# Homo sapiens E3 ISG15--protein ligase HERC5 (HERC5) [Q9UII4]

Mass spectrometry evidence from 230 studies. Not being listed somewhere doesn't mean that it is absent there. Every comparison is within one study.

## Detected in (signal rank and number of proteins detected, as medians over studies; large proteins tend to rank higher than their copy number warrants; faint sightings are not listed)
• HMy2.C1R cells  #390 of 7700 (1 study)
• fibroblasts (Homo sapiens with Human betaherpesvirus 5)  #630 of 6900 (1 study)
• testis  #520 of 3900 (2 studies, 430 to 600)
• LM3 cells  #830 of 5300 (1 study)
• LM2 cells  #1200 of 7400 (1 study)
• NALM-6 cells  #1300 of 8100 (1 study)
• K029A cells  #1600 of 6600 (1 study)
• RD cells  #1700 of 7700 (2 studies, 840 to 2600)
• HFFF2 cells (Homo sapiens with Human betaherpesvirus 5)  #1600 of 6800 (1 study)
• T-ALL cells  #1800 of 7500 (1 study)
• cervical squamous cell carcinoma cells  #1700 of 6300 (1 study)
• D283 Med cells  #2200 of 9600 (1 study)
• Panc 10.05 cells  #1700 of 5500 (1 study)
• SKOV3-IP1 cells  #2000 of 6300 (1 study)
• trophectoderm-like cells  #2300 of 8600 (1 study)
• OPM-2 cells  #2300 of 8100 (1 study)
• HFFF-TERT fibroblasts (Homo sapiens with Human betaherpesvirus 5)  #2200 of 7000 (2 studies, 1900 to 2400)
• iPSC-derived astrocytes  #2200 of 6900 (2 studies, 850 to 3500)
• MFM223 and MDA-MB-231 cells  #2200 of 6900 (1 study)
• LP-1 cells  #2400 of 8100 (1 study)
• tumor pericytes  #2100 of 5600 (1 study)
• A549 cells (Homo sapiens with Influenza A virus)  #2300 of 7100 (4 studies, 1100 to 3400)
• KBM-7 cells  #2400 of 7500 (1 study)
• embryoid bodies  #2700 of 9500 (1 study)
• hCMEC/D3 cells  #1600 of 3200 (1 study)
• Flp-In 293 cells  #2700 of 7700 (1 study)
• A549 cells  #2600 of 6900 (7 studies, 740 to 5700)
• HEK293 Flp-In cells  #2900 of 8400 (1 study)
• MDA-MB-231 cells  #2600 of 6500 (12 studies, middle half 2400 to 3700)
• keratinocytes  #2100 of 4200 (1 study)
• MOLT-4 cells  #2400 of 5600 (2 studies, 2400 to 2500)
• Flp-In T-REx 293 cells  #3000 of 8300 (1 study)
• HPAC cells  #2600 of 6100 (1 study)
• SCaBER cells  #2500 of 5400 (1 study)
• HFF-1 cells (Homo sapiens with Human betaherpesvirus 5)  #2400 of 5100 (1 study)
• mesenchymal stem cells  #2800 of 6800 (1 study)
• NCI-H660 cells  #3400 of 9500 (1 study)
• HL-60 cells  #2800 of 5900 (1 study)
• iPSC-derived cardiomyocytes  #3800 of 11000 (1 study)
• SU.86.86 cells  #3300 of 7900 (1 study)
• HMC3 cells  #3400 of 8200 (1 study)
• HEK293 cells  #3300 of 7300 (19 studies, middle half 3200 to 4200)
• fibroblasts (Homo sapiens with human cytomegalovirus)  #3100 of 6600 (1 study)
• NCI-H929 cells  #3600 of 8500 (1 study)
• COR-L24 cells  #3700 of 8500 (1 study)
• glioma stem cells  #3400 of 7000 (1 study)
• QBI-293 cells  #3400 of 7000 (1 study)
• HEK293T cells  #3400 of 7100 (18 studies, middle half 2600 to 3700)
• GAMG cells  #3300 of 6600 (1 study)
• NCI-H1568 cells  #3600 of 7200 (1 study)
• GSC456 glioblastoma stem cells  #3600 of 7000 (1 study)
• SK-OV-3 cells  #3000 of 4800 (1 study)
• SK-MEL-28 cells  #4500 of 11000 (1 study)
• foreskin fibroblasts  #4100 of 8800 (1 study)
• OVCAR-8 cells  #3500 of 6300 (2 studies, 3300 to 3600)
• MEL202 R625G-DEG cells  #3900 of 7900 (1 study)
• iPSC-derived macrophages  #3700 of 7200 (2 studies, 3500 to 3900)
• ovarian tumor  #4000 of 8100 (2 studies, 3200 to 4800)
• THP-1 cells  #3100 of 4800 (1 study)
• SK-MEL-2 cells  #3600 of 6600 (1 study)
• HCT116 cells  #3900 of 7500 (10 studies, middle half 3700 to 4400)
• NT2-D1 cells  #3100 of 4800 (1 study)
• KYSE-270 cells  #4100 of 8300 (1 study)
• MCF-7 cells  #3900 of 7300 (2 studies, 3700 to 4100)
• JJN-3 cells  #4200 of 8400 (1 study)
• N/TERT-1 keratinocytes  #3900 of 6900 (1 study)
• Jurkat cells  #3900 of 6800 (11 studies, middle half 2700 to 4400)
• RPMI-8226 cells  #3800 of 6200 (2 studies, 2900 to 4600)
• pericytes  #3900 of 6500 (1 study)
• monocyte-derived macrophages  #3700 of 5800 (1 study)
• BT-549 cells  #4200 of 7200 (2 studies, 3200 to 5200)
• induced pluripotent stem cells  #4400 of 7800 (8 studies, middle half 4000 to 4900)
• GP2d cells  #4100 of 6700 (1 study)
• bone marrow plasma cells  #3900 of 5900 (1 study)
• lymphoma cell lines  #4800 of 9100 (1 study)
• Ewing sarcoma cells  #4300 of 7300 (1 study)
• K562 cells  #4600 of 8100 (1 study)
• HFFF-TERT fibroblasts (Homo sapiens with human cytomegalovirus)  #3900 of 5800 (1 study)
• pericytes (Homo sapiens with Severe acute respiratory syndrome coronavirus 2)  #4100 of 6500 (1 study)
• Calu-3 cells (Homo sapiens with Severe acute respiratory syndrome coronavirus 2)  #4500 of 7500 (2 studies, 4000 to 5000)
• pericytes (Homo sapiens with Human immunodeficiency virus 1 with Severe acute respiratory syndrome coronavirus 2)  #4200 of 6500 (1 study)
• LPS141 cells  #4800 of 8200 (1 study)
• MM.1S cells  #4400 of 7000 (3 studies, 2000 to 4800)
• SH-SY5Y cells  #5100 of 9400 (3 studies, 3400 to 5500)
• Caco-2 cells (Homo sapiens with Severe acute respiratory syndrome coronavirus 2)  #4500 of 7400 (1 study)
• EOL-1 cells  #4000 of 5900 (1 study)
• A431 cells  #4700 of 8000 (2 studies, 4100 to 5400)
• A375 cells  #4800 of 8100 (3 studies, 3100 to 5300)
• HAP1 cells  #4600 of 7400 (6 studies, 3400 to 6000)
• T-REx-293 cells  #5100 of 8900 (1 study)
• head and neck squamous cell carcinoma tumor  #5100 of 9200 (1 study)
• CD34+ hematopoietic stem/progenitor cells  #4500 of 7000 (1 study)
• HT-29 cells  #5100 of 8600 (2 studies, 4400 to 5800)
• NCI-H1975 cells  #4900 of 7900 (1 study)
• MDA-MB-468 cells  #5200 of 8800 (2 studies, 3900 to 6400)
• embryonic stem cells  #4600 of 7100 (2 studies, 3600 to 5700)
• VCaP cells  #4700 of 7100 (1 study)
• T47D cells  #4700 of 6900 (1 study)
• Huh7 cells  #4800 of 7200 (3 studies, 3300 to 5200)
• PSN1 cells  #5400 of 8900 (1 study)
• LS180 cells  #6000 of 11000 (1 study)
• pancreatic islets  #4800 of 6900 (1 study)
• KCNR cells  #5400 of 8700 (1 study)
• Caco-2 cells  #5000 of 7400 (1 study)
• glioblastoma cells  #5500 of 8700 (2 studies, 4200 to 6700)
• MAST109 cells  #5600 of 8700 (1 study)
• fibroblasts  #5200 of 7600 (1 study)
• cultured cancer cells  #5500 of 8300 (1 study)
• SEM cells  #5600 of 8100 (1 study)
• PC-3 cells  #5900 of 9000 (1 study)
• DLD-1 cells  #6200 of 9300 (2 studies, 5900 to 6500)

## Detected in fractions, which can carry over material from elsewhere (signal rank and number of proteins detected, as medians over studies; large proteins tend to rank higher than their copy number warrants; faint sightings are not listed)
• fibroblasts, organelles (Homo sapiens with Murine respirovirus)  #400 of 6700 (1 study)
• HEK293 cells, polysome fractions 9-10  #500 of 2900 (1 study)
• HEK293F cells, sucrose cushion pellet  #480 of 2000 (1 study)
• HEK293 cells, polysome fractions 11-20  #550 of 2300 (1 study)
• MDA-MB-231 cells, mitochondria  #550 of 2100 (1 study)
• HEK293T cells, microsomes  #1100 of 6400 (1 study)
• fibroblasts, cytosol (Homo sapiens with Murine respirovirus)  #1400 of 5900 (1 study)
• fibroblasts, nucleus (Homo sapiens with Murine respirovirus)  #1500 of 6600 (1 study)

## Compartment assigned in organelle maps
• nucleus (UniProt gives cytoplasm and perinuclear region)  NCI-H1975 cells, NCI-H2009 cells
• high-density nucleosol, including ribosome  HCC827 cells
• Golgi apparatus, including endosome and lysosome (UniProt gives cytoplasm and perinuclear region)  MCF7 cells, U251 cells

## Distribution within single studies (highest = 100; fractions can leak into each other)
• pleura cancer cell lines 100, pancreas cancer cell lines 73, urinary tract cancer cells 70, thyroid cancer cells 65, down to biliary tract cancer cell lines 20
• BT-549 cells 100, HCC1937 cells 89, HCC1569 cells 77, HCC70 cells 62, down to SK-BR-3 cells 24
• HCC38 cells 100, MDA-MB-157 cells 48, HCC1143 cells 36, SUM149PT cells 30, down to CAL-51 cells 16
• HCC1599 cells 100, MDA-MB-231 cells 100, HCC1937 cells 78, HCC2157 cells 70, down to SUM185PE cells 38
• embryonic stem cells 100, embryoid bodies 68, foreskin fibroblasts 39
• 380 cells 100, RPMI-8402 cells 71, MHH-CALL-3 cells 68, COG-LL-355h cells 66, down to NALL-1 cells 15
• SU.86.86 cells 100, COR-L24 cells 87, KYSE-270 cells 71
• HEK293T cells 100, HCT116 cells 62, RPE1 cells 20, U2OS cells 9
• SK-MEL-2 cells 100, A431 cells 64, Jurkat cells 59, LPS141 cells 45, down to NCI-H2030 cells 16
• Panc 10.05 cells 100, HPAC cells 49, PANC-1 cells 5, SW1990 cells 1
• fractions of HEK293T cells: microsomes 100, whole 57, REEP5-positive ER membrane vesicles 41
• fractions of HEK293T cells: microsomes 100, SEC61b-positive ER membrane vesicles 38, whole 29

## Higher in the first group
• PR8 wild-type influenza A virus infection vs mock, in human A549 cells: 21-fold (n=6)
• NS1 G184R vs NS1 G184 virus (F103/M106 background), in human A549 cells: 7.8-fold (n=6)
• NS1 G184R vs NS1 G184 virus (dsRNA-binding mutant, F103/M106 background), in human A549 cells: 15-fold (n=6)
• IFNα (500 U/ml, 16 h) vs no IFNα, in V5-EGFP expressing cells, in human A549 cells expressing doxycycline-induced V5-tagged proteins: quantified only in EGFP IFN (n=3)
• influenza A virus infection (18 h) vs mock, in human A549 cells: 4.2-fold (n=3)
• wild-type IFN-beta 1x vs mock, in human A549 lung epithelial cells carrying an ISG15-promoter Renilla reporter (AIR cells): 2.9-fold (n=3)
• wild-type IFN-beta 10x vs mock, in human A549 lung epithelial cells carrying an ISG15-promoter Renilla reporter (AIR cells): 9.8-fold (n=3)
• IFN-beta deltaS13 1x vs mock, in human A549 lung epithelial cells carrying an ISG15-promoter Renilla reporter (AIR cells): 7.4-fold (n=3)
• IFN-beta deltaS13 10x vs mock, in human A549 lung epithelial cells carrying an ISG15-promoter Renilla reporter (AIR cells): 18-fold (n=3)
• IFN-beta deltaS13 vs wild-type IFN-beta, both at 1x dose, in human A549 lung epithelial cells carrying an ISG15-promoter Renilla reporter (AIR cells): 2.6-fold (n=3)
• TGS1 knockdown vs control shRNA, in human acute myeloid leukaemia cells: 1.5-fold (n=3)
• EBV infection (2 days) vs uninfected, in primary B cells isolated from human peripheral blood and cultured: 2.6-fold (n=3)
• EBV infection (4 days) vs uninfected, in primary B cells isolated from human peripheral blood and cultured: 3.1-fold (n=3)
• EBV infection (7 days) vs uninfected, in primary B cells isolated from human peripheral blood and cultured: 2.6-fold (n=3)
• EBV infection (14 days) vs uninfected, in primary B cells isolated from human peripheral blood and cultured: 2.6-fold (n=3)
• EBV infection (28 days) vs uninfected, in primary B cells isolated from human peripheral blood and cultured: 3.1-fold (n=3)
• RS-35d (20 µM, 24 h) vs DMSO vehicle, in human BxPC-3 pancreatic ductal adenocarcinoma cells: quantified only in RS-35d (n=3)
• SARS-CoV-2 infection (24 h) vs mock, in human Caco-2 cells: 1.4-fold (n=3)
• ancestral SARS-CoV-2 (3 days) vs UV-inactivated ancestral virus, in human Calu-3 lung adenocarcinoma cells: 3.5-fold (n=3)
• ancestral SARS-CoV-2 (3 days) vs not infected, in human Calu-3 lung adenocarcinoma cells: 3.5-fold (n=3)
• alpha variant SARS-CoV-2 (3 days) vs not infected, in human Calu-3 lung adenocarcinoma cells: 3.5-fold (n=3)
• ancestral SARS-CoV-2 (7 days) vs UV-inactivated ancestral virus, in human Calu-3 lung adenocarcinoma cells: 2.1-fold (n=3); this study has 2 more such comparisons
• 100 U interferon-beta vs vehicle at time point 6, in primary human CD4 T cells: 3.7-fold (n=4)
• 1000 U interferon-beta vs vehicle at time point 6, in primary human CD4 T cells: 3.9-fold (n=4)
• 100 U interferon-beta vs vehicle at time point 7, in primary human CD4 T cells: 9.5-fold (n=4)
• 1000 U interferon-beta vs vehicle at time point 7, in primary human CD4 T cells: 8.8-fold (n=4)
• Sendai virus infection vs uninfected, in subcellular fractions of human fibroblast cells: 2.7-fold (n=3)
• Sendai virus (4 h) vs uninfected, in human fibroblast cells: 1.3-fold (n=2)
• Sendai virus (6 h) vs uninfected, in human fibroblast cells: 3.9-fold (n=2)
• Sendai virus (8 h) vs uninfected, in human fibroblast cells: 10-fold (n=2)
• HSV-1 infection 36 h vs 0 h, in human gingival fibroblasts cultured in vitro: 2.3-fold (n=3)
• HSV-1 infection 48 h vs 0 h, in human gingival fibroblasts cultured in vitro: 2.2-fold (n=3)
• HSV-1 infection 72 h vs 0 h, in human gingival fibroblasts cultured in vitro: 2.1-fold (n=3)
• 5 µM FRB44 vs untreated, in patient-derived GNS166 glioma stem cells cultured as adherent neural stem cell cultures: 1.6-fold (n=4)
• YRDC knockdown vs control knockdown, both in high threonine medium, in human GSC456 glioblastoma stem cells: 1.5-fold (n=4)
• USP18 knockout vs wild type, both treated with IFN, in human HAP1 cells: 33-fold (n=3)
• IFNα2a vs untreated, in USP18 knockout, in human HAP1 cells: quantified only in KO + IFN (n=3)
• HCMV infection (48 h) vs mock, in wild-type cells, in human HFF-1 foreskin fibroblasts: quantified only in WT HCMV 48h (n=4)
• HCMV infection (72 h) vs mock, in wild-type cells, in human HFF-1 foreskin fibroblasts: quantified only in WT HCMV 72h (n=4)
• HCMV infection (48 h) vs mock, in ZAP knockout cells, in human HFF-1 foreskin fibroblasts: 3.1-fold (n=4)
• HCMV infection (72 h) vs mock, in ZAP knockout cells, in human HFF-1 foreskin fibroblasts: quantified only in KO HCMV 72h (n=4)
• iPSC 201B7 vs parental dermal fibroblasts, in human induced pluripotent stem cells 201B7 vs human dermal fibroblasts HDF1388 in culture: quantified only in iPSC (n=3)
• passage 0 vs day 17 of differentiation, in human induced pluripotent stem cells differentiated into keratinocytes in culture: 2.6-fold (n=5)
• LPS (6 h) vs unstimulated, in human iPSC-derived macrophages (KOLF2 line) differentiated in culture: 3.4-fold (n=3)
• LPS (24 h) vs unstimulated, in human iPSC-derived macrophages (KOLF2 line) differentiated in culture: 2-fold (n=3)
• ONECUT2 induction with doxycycline vs uninduced, in human NCI-H510 small cell lung cancer cells with doxycycline-inducible ONECUT2: 2.3-fold (n=4)
• HPV8 E7 expression vs empty vector, in human N/TERT keratinocytes grown on fibronectin-coated dishes for 96 h: 1.8-fold (n=6)
• DOT1L inhibitor plus EZH2 inhibitor vs DMSO, in human OCI-Ly8 diffuse large B cell lymphoma cells: quantified only in Combination (n=4)
• ATG9A knockout vs sgGAL4 control, in human OVCAR-8 ovarian cancer cells: 1.7-fold (n=3)
• Semliki Forest virus infection vs mock, in human THP-1 cells: quantified only in SFV infected (n=4)
• interferon alpha (10 ng/mL, 16 h) vs untreated, in human THP-1 monocytic cells: 2.6-fold (n=3)
• 40 nM bis-HTE-dd-cGAMP for 18 h vs untreated, in human THP-1 monocytic cells: 65-fold (n=4)
• MVA infection (12 h) vs mock-infected (12 h), in PMA-differentiated human THP-1 macrophages: 5.2-fold (n=2)
• MVA infection with cytosine arabinoside (12 h) vs mock-infected (12 h), in PMA-differentiated human THP-1 macrophages: 6.4-fold (n=2)
• heat-inactivated MVA (12 h) vs mock-infected (12 h), in PMA-differentiated human THP-1 macrophages: 27-fold (n=2)
• tRNALeu(TAA) transfection vs no tRNA, both with 100 nM camptothecin, in human TOV-112D ovarian cancer cells treated with transfection reagent: 14-fold (n=3)

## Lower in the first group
• NS1 G184R vs NS1 G184 virus (S103/I106 background), in human A549 cells: 2.2-fold (n=6)
• cortical organoids (IDMA medium) vs undifferentiated iPSCs, in 10-week cortical organoids differentiated from human induced pluripotent stem cells vs human induced pluripotent stem cells (UCLiOO017-A-1 line): quantified only in iPSC (n=3)
• FBL knockdown vs scrambled control, 96 h, in cultured human cells: 1.3-fold (n=3)
• embryoid bodies vs iPSCs, in embryoid bodies differentiated from human hi12 iPSCs vs human hi12 induced pluripotent stem cells: 3.1-fold (n=3)
• embryoid body differentiation vs undifferentiated stem cells, in embryoid bodies differentiated from human H9 embryonic stem cells vs human H9 embryonic stem cells: 1.8-fold (n=3)
• embryoid body differentiation vs undifferentiated stem cells, in embryoid bodies differentiated from human HS980 embryonic stem cells vs human HS980 embryonic stem cells: 1.5-fold (n=3)
• doxycycline-induced EWSR1-FLI1 knockdown vs untreated, in human EW-7 Ewing sarcoma cells with doxycycline-inducible EWSR1-FLI1 shRNA: 1.5-fold (n=3)
• gefitinib-resistant HCC827/GR vs parental HCC827, in human HCC827 lung adenocarcinoma cells: quantified only in HCC827 parental (n=3)
• BI03058451 (1 µM, 24 h) vs DMSO, in human HEK293 cells: 1.3-fold (n=3)
• CC-885 (1 µM, 24 h) vs DMSO, in human HEK293 cells: 1.3-fold (n=3)
• chronic heat stress 39 °C for 1 day vs 37 °C, Hsp90α knockout, in human HEK293T cells: 1.6-fold (n=3)
• induced hepatocytes vs iPSCs, both control, in induced hepatocytes differentiated from human iPSCs in culture vs human induced pluripotent stem cells: quantified only in iPSC control (n=5)
• day 2 vs day 0 of neuronal differentiation, in H9 human embryonic stem cells differentiating into induced neurons by NGN2 induction: 1.6-fold (n=2)
• day 4 vs day 0 of neuronal differentiation, in H9 human embryonic stem cells differentiating into induced neurons by NGN2 induction: 2.4-fold (n=2)
• day 6 vs day 0 of neuronal differentiation, in H9 human embryonic stem cells differentiating into induced neurons by NGN2 induction: 4-fold (n=2)
• day 8 vs day 0 of neuronal differentiation, in H9 human embryonic stem cells differentiating into induced neurons by NGN2 induction: 4.6-fold (n=2); this study has 2 more such comparisons
• day 7 of neuronal induction vs undifferentiated iPSCs, in human iPSC-derived cells carrying doxycycline-inducible NGN2, cultured feeder-free: quantified only in iPSC (n=3)
• day 14 of neuronal induction vs undifferentiated iPSCs, in human iPSC-derived cells carrying doxycycline-inducible NGN2, cultured feeder-free: quantified only in iPSC (n=3)
• iPSC-derived endothelial cells (day 21) vs undifferentiated iPSCs, in human iPSC-derived endothelial cells vs human induced pluripotent stem cells: quantified only in iPSC (n=3)
• day 17 of differentiation vs day 0, in human induced pluripotent stem cells differentiated into keratinocytes in culture: 3.2-fold (n=5)
• day 3 of neuronal differentiation vs undifferentiated iPSCs, in human KOLF2.1J iPSCs differentiated into neurons in culture: 1.9-fold (n=5)
• day 14 of neuronal differentiation vs undifferentiated iPSCs, in human KOLF2.1J iPSCs differentiated into neurons in culture: 7.3-fold (n=5)
• day 11 of differentiation vs day 0 iPSCs, in human Ff-I01 iPSCs differentiated into hepatocyte-like cells in 2D culture: 3.2-fold (n=3)
• day 13 of differentiation vs day 0 iPSCs, in human Ff-I01 iPSCs differentiated into hepatocyte-like cells in 2D culture: 9.1-fold (n=3)
• day 17 of differentiation vs day 0 iPSCs, in human Ff-I01 iPSCs differentiated into hepatocyte-like cells in 2D culture: 17-fold (n=2)
• day 21 of differentiation vs day 0 iPSCs, in human Ff-I01 iPSCs differentiated into hepatocyte-like cells in 2D culture: 9.2-fold (n=3)
• chronic BRAF-inhibitor resistant vs parental, both DMSO-treated, in human K029A melanoma cells: 7.3-fold (n=3)
• LNCaP prostate cancer cells vs benign RWPE-1 cells, both in MEM, in human LNCaP prostate cancer cells vs human RWPE-1 benign prostate epithelial cells: 2.1-fold (n=3)
• palbociclib (7 days) vs DMSO, in serum-containing medium, in human MDA-MB-231 breast cancer cells: 1.7-fold (n=2)
• palbociclib (7 days) vs DMSO, serum-free medium for the last 24 h, in human MDA-MB-231 breast cancer cells: 1.7-fold (n=3)
• doxycycline-induced CTTN knockdown vs uninduced, in Mel-167 circulating melanoma tumor cell line with doxycycline-inducible CTTN shRNA: 1.5-fold (n=3)
• E14 (1 µM, 18 h) vs DMSO, in human MM.1S multiple myeloma cells: 1.7-fold (n=4)
• DOT1L inhibitor plus EZH2 inhibitor vs DMSO, in human OCI-Ly18 diffuse large B cell lymphoma cells: 1.6-fold (n=4)
• PC3 prostate cancer cells vs benign RWPE-1 cells, both in MEM, in human PC3 prostate cancer cells vs human RWPE-1 benign prostate epithelial cells: 1.6-fold (n=3)
• STAU1 knockdown vs control, in human RD embryonal rhabdomyosarcoma cells: 10-fold (n=3)
• differentiated vs undifferentiated, wild type, in human SH-SY5Y neuroblastoma cells: quantified only in Undiff WT (n=3)
• PIK3R2 siRNA vs nonspecific siRNA, in human SKOV3 ovarian cancer cells: 1.9-fold (n=3)
• SW620 vs SW480 cells, in human SW620 colorectal adenocarcinoma cells vs human SW480 colorectal adenocarcinoma cells: 3-fold (n=3)
• 2% DMSO vs N2B27 medium without DMSO, in human naive pluripotent stem cells differentiated in 2D culture toward trophectoderm: 1.5-fold
• TBXT-inhibiting DARPin D4 vs control DARPin E3_5, both with non-targeting sgRNA, in human UM-Chor1 chordoma cells expressing Cas9: 2.8-fold (n=3)
• TBXT-inhibiting DARPin D4 vs control DARPin E3_5, both with IGFBP3 knockout, in human UM-Chor1 chordoma cells expressing Cas9: 2.6-fold (n=3)

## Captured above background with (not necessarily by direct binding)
• guanidine-extracted ECM-enriched fraction vs tissue lysis buffer soluble fraction, in engineered vascular tissues (fibrin-based 3D hydrogels) from primary human aortic smooth muscle cells, deglycosylated: 9.6-fold (n=7)
• PIH1D1 BioID vs EGFP BioID, with FBS, in streptavidin pull-downs of BioID-labelled proteins from human Flp-In T-REx 293 cells: quantified only in PIH1D1 FBS (n=3)
• ADAR1 p110 wild-type bait vs GFP control bait, no interferon, in tagged-bait pull-downs from human Flp-In T-REx 293 cells: quantified only in p110 WT untreated (n=3)
• ADAR1 p150 wild-type bait vs GFP control bait, no interferon, in tagged-bait pull-downs from human Flp-In T-REx 293 cells: quantified only in p150 WT untreated (n=2)
• ADAR1 p110 wild-type bait vs GFP control bait, interferon treated, in tagged-bait pull-downs from human Flp-In T-REx 293 cells: 330-fold (n=3)
• ADAR1 p150 wild-type bait vs GFP control bait, interferon treated, in tagged-bait pull-downs from human Flp-In T-REx 293 cells: 190-fold (n=3)
• BirA-ADAR1 p110 vs BirA-GFP, both poly(I:C) treated, in BioID proximity-labeling pull-downs from human Flp-In T-REx 293 cells: quantified only in p110 poly(I:C) (n=3)
• RNase H digestion of 28S rRNA vs no RNase H, in UV-crosslinked human HCT116 cells, RNA-crosslinked proteins released by targeted RNase H digestion: 2.1-fold (n=5)
• anti-IGF2BP3 pull-down with RNase wash vs control IgG, DMSO vehicle, in anti-IGF2BP3 or control IgG immunoprecipitates from human HCT116 cells: quantified only in IGF2BP3 DMSO RNase (n=3)
• GFP-NRBP1 pull-down vs wild-type cells (no GFP), both treated with 0.5 M sorbitol for 30 min, in anti-GFP pull-downs from human HEK293 cells: 2.4-fold (n=5, technical repeats)
• anti-HA DICER IP vs anti-MYC control IP, both mock-infected, in immunoprecipitates from Dicer-knockout HEK293T cells stably expressing FLAG-HA-tagged human DICER: quantified only in DICER IP mock (n=3, technical repeats)
• organic solvent extraction followed by Ti4+-IMAC capture vs total cell lysate, in human 293T cells: 21-fold (n=3)
• K1 anti-dsRNA antibody pull-down vs control, in anti-dsRNA antibody pull-downs from human HEK293T cell lysate: 7.2-fold (n=4)
• EV RNA-tagged pull-down vs control, 5 h co-incubation, in RNA-binding protein pull-downs from human Jurkat T cells co-incubated with EVs from RBE cells: 5.9-fold (n=3)
• His6-Max pull-down vs His6-GFP control pull-down, in His6-tagged bait pull-downs on m-IMAC columns from human MCF-7 cell lysate: 2.8-fold (n=3, technical repeats)

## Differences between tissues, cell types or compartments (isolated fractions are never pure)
• nucleus vs cytosol, resting cells, in Homo sapiens CD4+ T cells: 2-fold lower (n=3)
• membrane/organelle fraction vs cytosol, resting cells, in Homo sapiens CD4+ T cells: 2.1-fold lower (n=3)
• foreskin fibroblasts vs HS980 embryonic stem cells, in Homo sapiens: 2.6-fold lower (n=3)
• microsomes vs cell lysate, in human HEK293T cells expressing cleavable epitope-tagged REEP5: 1.7-fold higher (n=3)
• microsomes vs cell lysate, in human HEK293T cells expressing cleavable epitope-tagged SEC61b: 3.4-fold higher (n=3)

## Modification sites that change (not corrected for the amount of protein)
• K138 acetylation (Q9UII4): MS-275 (3 µM, 24 h) vs untreated, in human HAP1 cells: 1.7-fold higher (n=3)
• K385 GlyGly(K) remnant of ubiquitin and ISG15 conjugation (Q9UII4): ISG15 knockdown vs control, in lipid droplets isolated from oleic acid-treated, Mycobacterium tuberculosis-infected human THP-1 macrophages: 2.5-fold lower (n=3)
• K397 GlyGly(K) remnant of ubiquitin and ISG15 conjugation (Q9UII4): ISG15 knockdown vs control, in lipid droplets isolated from oleic acid-treated, Mycobacterium tuberculosis-infected human THP-1 macrophages: quantified only in Control (n=3)
• S802 phosphorylation (Q9UII4): 10% serum (10 min) vs untreated, in human DLD-1 cells: 5.5-fold lower (n=4)